MINK1 (non-specific serine/threonine protein kinase) in Bos taurus

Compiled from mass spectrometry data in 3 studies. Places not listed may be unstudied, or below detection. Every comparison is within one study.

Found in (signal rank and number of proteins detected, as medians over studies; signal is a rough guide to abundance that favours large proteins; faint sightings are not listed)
- arcuate nucleus; #960 of 4300 (1 study)
- cerebral cortex; #750 of 1200 (1 study)
- granulosa cells; #2900 of 4100 (1 study)